# Mouse embryonic cortical neuron cultures after 30 minutes of 100 µM glutamate versus untreated

Primary cortical neurons from embryonic day 14–15 mouse embryos were cultured for 7 days and then exposed to 100 µM glutamate for 30 minutes, or left untreated. Excess glutamate overactivates ionotropic glutamate receptors and triggers calcium influx and activation of calcium-dependent proteases such as calpains. This early phase of excitotoxicity precedes widespread neuronal death.

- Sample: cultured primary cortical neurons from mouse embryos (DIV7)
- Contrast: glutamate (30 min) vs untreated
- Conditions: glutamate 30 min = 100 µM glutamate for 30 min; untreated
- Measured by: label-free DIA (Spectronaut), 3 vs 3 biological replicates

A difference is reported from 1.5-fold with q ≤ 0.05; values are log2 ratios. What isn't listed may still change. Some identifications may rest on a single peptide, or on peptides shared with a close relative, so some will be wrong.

Of 1691 proteins compared, 4 were higher and 4 lower in “glutamate 30 min” than in “untreated”.

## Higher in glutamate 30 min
- Cct2 – T-complex protein 1 subunit beta  +0.9
- Trim46 – Tripartite motif-containing protein 46  +0.7
- Rpl8 – Large ribosomal subunit protein uL2  +0.7
- Farp1 – FERM, ARHGEF and pleckstrin domain-containing protein 1  +0.6

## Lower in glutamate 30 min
- Mbp – Myelin basic protein  -2.1
- Hdhd2 – Haloacid dehalogenase-like hydrolase domain-containing protein 2  -0.8
- Cep162 – Centrosomal protein of 162 kDa  -0.7
- Pclo – Protein piccolo  -0.7

Few proteins pass the significance test at this early time point. Myelin basic protein shows the largest drop, while the chaperonin subunit CCT2 and the axon initial segment protein TRIM46 rise modestly. These values reflect total protein levels, so cleavage events that leave most of a protein's peptides in place may not be visible.